Protein content of laser-microdissected inner epidermis from healthy human skin (rows 1–475 of 4282)

The living layers of the epidermis, from the basal layer up to but excluding the stratum corneum, were laser-microdissected from fixed skin biopsies of healthy controls. This tissue consists mainly of keratinocytes at different stages of differentiation, with a few melanocytes and Langerhans cells.

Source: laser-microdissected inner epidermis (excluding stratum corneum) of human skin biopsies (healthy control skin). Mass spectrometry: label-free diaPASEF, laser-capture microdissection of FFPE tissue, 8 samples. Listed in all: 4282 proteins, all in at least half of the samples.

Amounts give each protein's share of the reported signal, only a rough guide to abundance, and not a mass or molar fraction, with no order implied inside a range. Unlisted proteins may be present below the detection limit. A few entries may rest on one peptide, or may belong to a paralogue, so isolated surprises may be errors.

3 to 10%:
Keratin, type II cytoskeletal 1 (KRT1)
Keratin, type I cytoskeletal 10 (KRT10)

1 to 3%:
Actin, cytoplasmic 1 (ACTB)
Histone H2A.Z (H2AZ1)
Histone H2B type 1-A (H2BC1)
Histone H4 (H4C1)
Keratin, type I cytoskeletal 14 (KRT14)
Keratin, type II cytoskeletal 2 epidermal (KRT2)
Keratin, type II cytoskeletal 5 (KRT5)
Galectin-7 (LGALS7)
Vimentin (VIM)

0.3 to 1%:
Neuroblast differentiation-associated protein AHNAK (AHNAK)
Annexin A2 (ANXA2)
Collagen alpha-1(I) chain (COL1A1)
Collagen alpha-2(I) chain (COL1A2)
Desmocollin-1 (DSC1)
Desmocollin-3 (DSC3)
Desmoglein-1 (DSG1)
Desmoplakin (DSP)
Elongation factor 1-alpha 1 (EEF1A1)
Alpha-enolase (ENO1)
Filaggrin (FLG)
Glyceraldehyde-3-phosphate dehydrogenase (GAPDH)
Histone H1.4 (H1-4)
Histone H1.5 (H1-5)
Histone H2AX (H2AX)
Histone H3-7 (H3-7)
Heat shock 70 kDa protein 1A (HSPA1A)
Endoplasmic reticulum chaperone BiP (HSPA5)
Heat shock cognate 71 kDa protein (HSPA8)
Heat shock protein beta-1 (HSPB1)
Junction plakoglobin (JUP)
Keratin, type I cytoskeletal 15 (KRT15)
L-lactate dehydrogenase A chain (LDHA)
Galectin-3 (LGALS3)
Prelamin-A/C (LMNA)
Pyruvate kinase PKM (PKM)
Plakophilin-1 (PKP1)
Peptidyl-prolyl cis-trans isomerase A (PPIA)
Ubiquitin-ribosomal protein eS31 fusion protein (RPS27A)
Serpin B5 (SERPINB5)
14-3-3 protein sigma (SFN)
Tripartite motif-containing protein 29 (TRIM29)
Tubulin alpha-1C chain (TUBA1C)
Thioredoxin (TXN)
14-3-3 protein epsilon (YWHAE)

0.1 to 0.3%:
Beta-actin-like protein 2 (ACTBL2)
Actin, gamma-enteric smooth muscle (ACTG2)
Protein AHNAK2 (AHNAK2)
Albumin (ALB)
Aldehyde dehydrogenase, mitochondrial (ALDH2)
Fructose-bisphosphate aldolase A (ALDOA)
Annexin A1 (ANXA1)
ATP synthase F(1) complex subunit alpha, mitochondrial (ATP5F1A)
ATP synthase F(1) complex subunit beta, mitochondrial (ATP5F1B)
Calmodulin-1 (CALM1)
Calmodulin-like protein 5 (CALML5)
Carbonyl reductase [NADPH] 1 (CBR1)
Cofilin-1 (CFL1)
Creatine kinase U-type, mitochondrial (CKMT1A)
Collagen alpha-1(III) chain (COL3A1)
Collagen alpha-1(VI) chain (COL6A1)
Collagen alpha-3(VI) chain (COL6A3)
Cysteine-rich protein 1 (CRIP1)
Elongation factor 2 (EEF2)
Eukaryotic initiation factor 4A-I (EIF4A1)
Epiplakin (EPPK1)
Envoplakin (EVPL)
Fatty acid-binding protein 5 (FABP5)
Gelsolin (GSN)
Histone H2A type 2-B (H2AC21)
Histone H2B type 1-C/E/F/G/I (H2BC4)
Histone H3.1 (H3C1)
Hemoglobin subunit alpha (HBA1)
Hemoglobin subunit beta (HBB)
Heterogeneous nuclear ribonucleoprotein A1 (HNRNPA1)
Heterogeneous nuclear ribonucleoproteins A2/B1 (HNRNPA2B1)
Heterogeneous nuclear ribonucleoprotein U (HNRNPU)
Heat shock protein HSP 90-alpha (HSP90AA1)
Heat shock protein HSP 90-beta (HSP90AB1)
Ras GTPase-activating-like protein IQGAP1 (IQGAP1)
Keratin, type I cuticular Ha8 (KRT38)
Keratin, type II cytoskeletal 6A (KRT6A)
Keratin, type II cytoskeletal 1b (KRT77)
Keratin, type I cytoskeletal 9 (KRT9)
Malate dehydrogenase, mitochondrial (MDH2)
Moesin (MSN)
Myosin-9 (MYH9)
Myosin light polypeptide 6 (MYL6)
Profilin-1 (PFN1)
Phosphoglycerate kinase 1 (PGK1)
D-3-phosphoglycerate dehydrogenase (PHGDH)
Plakophilin-3 (PKP3)
Plectin (PLEC)
Plastin-3 (PLS3)
Peroxiredoxin-1 (PRDX1)
Peroxiredoxin-5, mitochondrial (PRDX5)
Peroxiredoxin-6 (PRDX6)
Ribonuclease inhibitor (RNH1)
Large ribosomal subunit protein uL23 (RPL23A)
Large ribosomal subunit protein uL15 (RPL27A)
Large ribosomal subunit protein eL6 (RPL6)
Small ribosomal subunit protein uS11 (RPS14)
Small ribosomal subunit protein uS4 (RPS9)
Small ribosomal subunit protein uS2 (RPSA)
Lysine-specific demethylase RSBN1L (RSBN1L)
Reticulon-4 (RTN4)
Protein S100-A10 (S100A10)
ADP/ATP translocase 2 (SLC25A5)
Transgelin-2 (TAGLN2)
Tropomyosin beta chain (TPM2)
Tubulin alpha-4A chain (TUBA4A)
Tubulin beta chain (TUBB)
Tubulin beta-3 chain (TUBB3)
Tubulin beta-4A chain (TUBB4A)
Tubulin beta-4B chain (TUBB4B)
Tubulin beta-6 chain (TUBB6)
14-3-3 protein gamma (YWHAG)
14-3-3 protein zeta/delta (YWHAZ)

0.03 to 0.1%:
Alpha-2-macroglobulin (A2M)
Acetyl-CoA acetyltransferase, mitochondrial (ACAT1)
Aconitate hydratase, mitochondrial (ACO2)
Actin, alpha skeletal muscle (ACTA1)
Alpha-actinin-4 (ACTN4)
Actin-related protein 2 (ACTR2)
Actin-related protein 3 (ACTR3)
Adenosylhomocysteinase (AHCY)
Adenylate kinase 2, mitochondrial (AK2)
GTP:AMP phosphotransferase AK3, mitochondrial (AK3)
Aldo-keto reductase family 1 member A1 (AKR1A1)
Aldehyde dehydrogenase, dimeric NADP-preferring (ALDH3A1)
Aldehyde dehydrogenase family 3 member A2 (ALDH3A2)
Alpha-aminoadipic semialdehyde dehydrogenase (ALDH7A1)
4-trimethylaminobutyraldehyde dehydrogenase (ALDH9A1)
Annexin A4 (ANXA4)
Annexin A5 (ANXA5)
Annexin A7 (ANXA7)
Annexin A8-like protein 1 (ANXA8L1)
DNA repair nuclease/redox regulator APEX1 (APEX1)
Apolipoprotein E (APOE)
Adenine phosphoribosyltransferase (APRT)
ADP-ribosylation factor 1 (ARF1)
Rho GDP-dissociation inhibitor 1 (ARHGDIA)
Actin-related protein 2/3 complex subunit 1A (ARPC1A)
Actin-related protein 2/3 complex subunit 2 (ARPC2)
Actin-related protein 2/3 complex subunit 3 (ARPC3)
Actin-related protein 2/3 complex subunit 4 (ARPC4)
Actin-related protein 2/3 complex subunit 5 (ARPC5)
Retroviral-like aspartic protease 1 (ASPRV1)
Argininosuccinate synthase (ASS1)
Sodium/potassium-transporting ATPase subunit alpha-1 (ATP1A1)
ATP synthase F(1) complex subunit gamma, mitochondrial (ATP5F1C)
ATP synthase peripheral stalk subunit b, mitochondrial (ATP5PB)
ATP synthase peripheral stalk subunit OSCP, mitochondrial (ATP5PO)
Barrier-to-autointegration factor (BANF1)
Bleomycin hydrolase (BLMH)
Complement C1q subcomponent subunit A (C1QA)
Calmodulin-like protein 3 (CALML3)
Cullin-associated NEDD8-dissociated protein 1 (CAND1)
Adenylyl cyclase-associated protein 1 (CAP1)
Macrophage-capping protein (CAPG)
Calpain-1 catalytic subunit (CAPN1)
F-actin-capping protein subunit alpha-1 (CAPZA1)
F-actin-capping protein subunit beta (CAPZB)
Caspase-14 (CASP14)
Calpastatin (CAST)
Catalase (CAT)
Carbonyl reductase [NADPH] 3 (CBR3)
T-complex protein 1 subunit beta (CCT2)
T-complex protein 1 subunit gamma (CCT3)
T-complex protein 1 subunit delta (CCT4)
T-complex protein 1 subunit epsilon (CCT5)
T-complex protein 1 subunit zeta (CCT6A)
T-complex protein 1 subunit theta (CCT8)
CD44 antigen (CD44)
CD9 antigen (CD9)
Cadherin-1 (CDH1)
Corneodesmosin (CDSN)
Acidic mammalian chitinase (CHIA)
Cold-inducible RNA-binding protein (CIRBP)
Creatine kinase B-type (CKB)
Chloride intracellular channel protein 1 (CLIC1)
Clathrin heavy chain 1 (CLTC)
Collagen alpha-1(XVII) chain (COL17A1)
Collagen alpha-2(VI) chain (COL6A2)
Collagen alpha-1(VII) chain (COL7A1)
Cytochrome c oxidase subunit 6C (COX6C)
CREB3 regulatory factor (CREBRF)
Citrate synthase, mitochondrial (CS)
Cystatin-A (CSTA)
Cystatin-B (CSTB)
Catenin alpha-1 (CTNNA1)
Catenin beta-1 (CTNNB1)
Catenin delta-1 (CTNND1)
Cathepsin D (CTSD)
NADH-cytochrome b5 reductase 1 (CYB5R1)
NADH-cytochrome b5 reductase 3 (CYB5R3)
Cytoplasmic FMR1-interacting protein 1 (CYFIP1)
Acyl-CoA-binding protein (DBI)
Dermcidin (DCD)
Probable ATP-dependent RNA helicase DDX17 (DDX17)
Spliceosome RNA helicase DDX39B (DDX39B)
ATP-dependent RNA helicase DDX3X (DDX3X)
2,4-dienoyl-CoA reductase [(3E)-enoyl-CoA-producing], mitochondrial (DECR1)
ATP-dependent RNA helicase A (DHX9)
Dihydrolipoyl dehydrogenase, mitochondrial (DLD)
Dihydrolipoyllysine-residue succinyltransferase component of 2-oxoglutarate dehydrogenase complex, mitochondrial (DLST)
Desmoglein-3 (DSG3)
Destrin (DSTN)
Cytoplasmic dynein 1 heavy chain 1 (DYNC1H1)
Dynein light chain 1, cytoplasmic (DYNLL1)
Elongation factor 1-beta (EEF1B2)
Elongation factor 1-delta (EEF1D)
Elongation factor 1-gamma (EEF1G)
Eukaryotic translation initiation factor 3 subunit C (EIF3C)
Eukaryotic translation initiation factor 4H (EIF4H)
Eukaryotic translation initiation factor 5A-1 (EIF5A)
Eukaryotic translation initiation factor 6 (EIF6)
Echinoderm microtubule-associated protein-like 2 (EML2)
Electron transfer flavoprotein subunit beta (ETFB)
Ezrin (EZR)
FYVE, RhoGEF and PH domain-containing protein 6 (FGD6)
Fumarate hydratase, mitochondrial (FH)
Filaggrin-2 (FLG2)
Filamin-A (FLNA)
Filamin-B (FLNB)
Forkhead box protein C2 (FOXC2)
Neutral alpha-glucosidase AB (GANAB)
Rab GDP dissociation inhibitor beta (GDI2)
ATPase GET3 (GET3)
GDP-L-fucose synthase (GFUS)
Lactoylglutathione lyase (GLO1)
Glyoxalase domain-containing protein 4 (GLOD4)
Glutamate dehydrogenase 1, mitochondrial (GLUD1)
Guanine nucleotide-binding protein G(i) subunit alpha-2 (GNAI2)
Guanine nucleotide-binding protein G(I)/G(S)/G(T) subunit beta-1 (GNB1)
Guanine nucleotide-binding protein G(I)/G(S)/G(O) subunit gamma-12 (GNG12)
Aspartate aminotransferase, mitochondrial (GOT2)
Glucose-6-phosphate isomerase (GPI)
Transmembrane glycoprotein NMB (GPNMB)
Glutathione S-transferase Mu 2 (GSTM2)
Glutathione S-transferase omega-1 (GSTO1)
Glutathione S-transferase P (GSTP1)
Histone H1.0 (H1-0)
Histone H1.2 (H1-2)
Histone H1.3 (H1-3)
Putative histone H2B type 2-C (H2BC20P)
Trifunctional enzyme subunit alpha, mitochondrial (HADHA)
Trifunctional enzyme subunit beta, mitochondrial (HADHB)
Hexokinase-1 (HK1)
HLA class I histocompatibility antigen, A alpha chain (HLA-A)
High mobility group protein B1 (HMGB1)
Heterogeneous nuclear ribonucleoprotein A3 (HNRNPA3)
Heterogeneous nuclear ribonucleoproteins C1/C2 (HNRNPC)
Heterogeneous nuclear ribonucleoprotein D0 (HNRNPD)
Heterogeneous nuclear ribonucleoprotein H (HNRNPH1)
Heterogeneous nuclear ribonucleoprotein K (HNRNPK)
Heterogeneous nuclear ribonucleoprotein M (HNRNPM)
3-hydroxyacyl-CoA dehydrogenase type-2 (HSD17B10)
Endoplasmin (HSP90B1)
Heat shock-related 70 kDa protein 2 (HSPA2)
Stress-70 protein, mitochondrial (HSPA9)
60 kDa heat shock protein, mitochondrial (HSPD1)
10 kDa heat shock protein, mitochondrial (HSPE1)
Insulin-degrading enzyme (IDE)
Isocitrate dehydrogenase [NADP] cytoplasmic (IDH1)
Immunoglobulin heavy constant gamma 1 (IGHG1)
Interleukin-18 (IL18)
Protein KPLCE (KPLCE)
Importin subunit beta-1 (KPNB1)
Keratin, type I cytoskeletal 12 (KRT12)
Keratin, type I cytoskeletal 16 (KRT16)
Keratin, type I cytoskeletal 17 (KRT17)
Keratin, type I cytoskeletal 19 (KRT19)
Keratin, type II cytoskeletal 3 (KRT3)
Keratin, type II cytoskeletal 4 (KRT4)
Keratin, type II cytoskeletal 6B (KRT6B)
Keratin, type II cytoskeletal 7 (KRT7)
Keratin, type II cytoskeletal 71 (KRT71)
Keratin, type II cytoskeletal 75 (KRT75)
Keratin, type II cytoskeletal 78 (KRT78)
Keratin, type II cytoskeletal 8 (KRT8)
Keratin, type II cytoskeletal 80 (KRT80)
Ladinin-1 (LAD1)
Lysosome-associated membrane glycoprotein 2 (LAMP2)
Glutathione S-transferase LANCL1 (LANCL1)
LIM and SH3 domain protein 1 (LASP1)
Lamin-B1 (LMNB1)
Lamin-B2 (LMNB2)
Leukotriene A-4 hydrolase (LTA4H)
Acyl-protein thioesterase 1 (LYPLA1)
Core histone macro-H2A.1 (MACROH2A1)
Protein MAL2 (MAL2)
Microtubule-associated protein 4 (MAP4)
Mitogen-activated protein kinase 1 (MAPK1)
Malate dehydrogenase, cytoplasmic (MDH1)
Microsomal glutathione S-transferase 2 (MGST2)
Macrophage migration inhibitory factor (MIF)
Cytochrome c oxidase subunit 2 (MT-CO2)
Myosin-14 (MYH14)
Myosin regulatory light chain 12B (MYL12B)
Myosin light chain 3 (MYL3)
N-acetyl-D-glucosamine kinase (NAGK)
Protein NCBP2AS2 (NCBP2AS2)
Nucleolin (NCL)
Protein NDRG1 (NDRG1)
Ubiquitin-like protein NEDD8 (NEDD8)
Protein Niban 2 (NIBAN2)
Neurolysin, mitochondrial (NLN)
Nucleoside diphosphate kinase B (NME2)
Non-POU domain-containing octamer-binding protein (NONO)
Nucleophosmin (NPM1)
Ubiquitin thioesterase OTUB1 (OTUB1)
Protein disulfide-isomerase (P4HB)
Proliferation-associated protein 2G4 (PA2G4)
Polyadenylate-binding protein 1 (PABPC1)
Parkinson disease protein 7 (PARK7)
Poly(rC)-binding protein 1 (PCBP1)
Poly(rC)-binding protein 2 (PCBP2)
Programmed cell death protein 4 (PDCD4)
Programmed cell death 6-interacting protein (PDCD6IP)
Protein disulfide-isomerase A3 (PDIA3)
PDZ and LIM domain protein 1 (PDLIM1)
Phosphatidylethanolamine-binding protein 1 (PEBP1)
Phosphoglycerate mutase 1 (PGAM1)
6-phosphogluconolactonase (PGLS)
Phosphopentomutase (PGM2)
Membrane-associated progesterone receptor component 2 (PGRMC2)
Prohibitin 1 (PHB1)
Prohibitin-2 (PHB2)
Perilipin-3 (PLIN3)
Proteolipid protein 2 (PLP2)
Protein POF1B (POF1B)
Periostin (POSTN)
Inorganic pyrophosphatase (PPA1)
Peptidyl-prolyl cis-trans isomerase B (PPIB)
Periplakin (PPL)
Serine/threonine-protein phosphatase PP1-alpha catalytic subunit (PPP1CA)
Serine/threonine-protein phosphatase 2A catalytic subunit beta isoform (PPP2CB)
Serine/threonine-protein phosphatase 2A 65 kDa regulatory subunit A alpha isoform (PPP2R1A)
Peroxiredoxin-2 (PRDX2)
Protein kinase C alpha type (PRKCA)
DNA-dependent protein kinase catalytic subunit (PRKDC)
Proteasome subunit alpha type-1 (PSMA1)
Proteasome subunit alpha type-4 (PSMA4)
Proteasome subunit alpha type-7 (PSMA7)
Proteasome subunit beta type-1 (PSMB1)
Proteasome subunit beta type-6 (PSMB6)
26S proteasome non-ATPase regulatory subunit 13 (PSMD13)
26S proteasome non-ATPase regulatory subunit 2 (PSMD2)
Proteasome activator complex subunit 1 (PSME1)
Polypyrimidine tract-binding protein 1 (PTBP1)
Apoptosis-associated speck-like protein containing a CARD (PYCARD)
Glycogen phosphorylase, brain form (PYGB)
Ras-related protein Rab-11B (RAB11B)
Ras-related protein Rab-14 (RAB14)
Ras-related protein Rab-1A (RAB1A)
Ras-related protein Rab-25 (RAB25)
Ras-related protein Rab-5B (RAB5B)
Ras-related protein Rab-7a (RAB7A)
Ras-related C3 botulinum toxin substrate 1 (RAC1)
Small ribosomal subunit protein RACK1 (RACK1)
UV excision repair protein RAD23 homolog B (RAD23B)
GTP-binding nuclear protein Ran (RAN)
Arginine--tRNA ligase, cytoplasmic (RARS1)
RNA-binding protein 3 (RBM3)
Large ribosomal subunit protein uL1 (RPL10A)
Large ribosomal subunit protein uL5 (RPL11)
Large ribosomal subunit protein uL11 (RPL12)
Large ribosomal subunit protein eL13 (RPL13)
Large ribosomal subunit protein eL14 (RPL14)
Large ribosomal subunit protein eL15 (RPL15)
Large ribosomal subunit protein uL22 (RPL17)
Large ribosomal subunit protein eL18 (RPL18)
Large ribosomal subunit protein eL19 (RPL19)
Large ribosomal subunit protein eL22 (RPL22)
Large ribosomal subunit protein uL14 (RPL23)
Large ribosomal subunit protein eL24 (RPL24)
Large ribosomal subunit protein uL24 (RPL26)
Large ribosomal subunit protein eL27 (RPL27)
Large ribosomal subunit protein eL28 (RPL28)
Large ribosomal subunit protein eL29 (RPL29)
Large ribosomal subunit protein uL3 (RPL3)
Large ribosomal subunit protein eL31 (RPL31)
Large ribosomal subunit protein eL33 (RPL35A)
Large ribosomal subunit protein uL4 (RPL4)
Large ribosomal subunit protein uL30 (RPL7)
Large ribosomal subunit protein eL8 (RPL7A)
Large ribosomal subunit protein uL2 (RPL8)
Large ribosomal subunit protein uL6 (RPL9)
Large ribosomal subunit protein uL10 (RPLP0)
Large ribosomal subunit protein P2 (RPLP2)
Small ribosomal subunit protein eS10 (RPS10)
Small ribosomal subunit protein uS17 (RPS11)
Small ribosomal subunit protein eS12 (RPS12)
Small ribosomal subunit protein uS15 (RPS13)
Small ribosomal subunit protein uS8 (RPS15A)
Small ribosomal subunit protein uS9 (RPS16)
Small ribosomal subunit protein uS13 (RPS18)
Small ribosomal subunit protein eS19 (RPS19)
Small ribosomal subunit protein uS5 (RPS2)
Small ribosomal subunit protein uS10 (RPS20)
Small ribosomal subunit protein eS21 (RPS21)
Small ribosomal subunit protein eS25 (RPS25)
Small ribosomal subunit protein eS26 (RPS26)
Small ribosomal subunit protein uS3 (RPS3)
Small ribosomal subunit protein eS1 (RPS3A)
Small ribosomal subunit protein eS4, X isoform (RPS4X)
Small ribosomal subunit protein uS7 (RPS5)
Small ribosomal subunit protein eS6 (RPS6)
Small ribosomal subunit protein eS7 (RPS7)
Small ribosomal subunit protein eS8 (RPS8)
Protein S100-A11 (S100A11)
Protein S100-A14 (S100A14)
Protein S100-A6 (S100A6)
Suprabasin (SBSN)
Sciellin (SCEL)
Syndecan-1 (SDC1)
Septin-10 (SEPTIN10)
SERPINE1 mRNA-binding protein 1 (SERBP1)
Splicing factor, proline- and glutamine-rich (SFPQ)
SH3 domain-binding glutamic acid-rich-like protein 3 (SH3BGRL3)
Solute carrier family 23 member 2 (SLC23A2)
Solute carrier family 25 member 3 (SLC25A3)
Anion exchange protein 2 (SLC4A2)
Staphylococcal nuclease domain-containing protein 1 (SND1)
Small nuclear ribonucleoprotein Sm D2 (SNRPD2)
Small nuclear ribonucleoprotein Sm D3 (SNRPD3)
Putative small nuclear ribonucleoprotein G-like protein 15 (SNRPGP15)
Superoxide dismutase [Cu-Zn] (SOD1)
Spectrin alpha chain, non-erythrocytic 1 (SPTAN1)
Spectrin beta chain, non-erythrocytic 1 (SPTBN1)
Spectrin beta chain, non-erythrocytic 2 (SPTBN2)
Serine/arginine-rich splicing factor 3 (SRSF3)
Serine/arginine-rich splicing factor 4 (SRSF4)
Single-stranded DNA-binding protein, mitochondrial (SSBP1)
Heterogeneous nuclear ribonucleoprotein Q (SYNCRIP)
Tumor-associated calcium signal transducer 2 (TACSTD2)
TATA-binding protein-associated factor 2N (TAF15)
Transaldolase (TALDO1)
T-complex protein 1 subunit alpha (TCP1)
Protein-glutamine gamma-glutamyltransferase E (TGM3)
Transketolase (TKT)
Voltage-gated monoatomic cation channel TMEM109 (TMEM109)
Transmembrane protein 43 (TMEM43)
Mechanosensitive cation channel TMEM63A (TMEM63A)
Thymosin beta-4 (TMSB4X)
182 kDa tankyrase-1-binding protein (TNKS1BP1)
Triosephosphate isomerase (TPI1)
Tropomyosin alpha-3 chain (TPM3)
Tropomyosin alpha-4 chain (TPM4)
Tubulin polymerization-promoting protein family member 3 (TPPP3)
Transcription intermediary factor 1-beta (TRIM28)
Translocator protein (TSPO)
Tubulin beta-2A chain (TUBB2A)
Elongation factor Tu, mitochondrial (TUFM)
Ubiquitin-like modifier-activating enzyme 1 (UBA1)
Ubiquitin-conjugating enzyme E2 N (UBE2N)
Cytochrome b-c1 complex subunit 1, mitochondrial (UQCRC1)
Cytochrome b-c1 complex subunit Rieske, mitochondrial (UQCRFS1)
Urotensin-2 (UTS2)
Synaptic vesicle membrane protein VAT-1 homolog (VAT1)
Vinculin (VCL)
Transitional endoplasmic reticulum ATPase (VCP)
Non-selective voltage-gated ion channel VDAC1 (VDAC1)
Non-selective voltage-gated ion channel VDAC2 (VDAC2)
Vacuolar protein sorting-associated protein 26A (VPS26A)
Vacuolar protein sorting-associated protein 35 (VPS35)
Vacuolar protein sorting-associated protein 4B (VPS4B)
WD repeat-containing protein 1 (WDR1)
WD repeat-containing protein 75 (WDR75)
X-ray repair cross-complementing protein 5 (XRCC5)
X-ray repair cross-complementing protein 6 (XRCC6)
14-3-3 protein beta/alpha (YWHAB)
Zinc finger protein 185 (ZNF185)

Keratins dominate the top of the list. Basal keratins 5, 14 and 15 sit alongside suprabasal keratins 1, 2 and 10, together with galectin-7, desmosomal proteins (desmoplakin, plakophilin-1, desmoglein-1, desmocollins) and filaggrin. Collagen I and vimentin probably come partly from underlying dermis.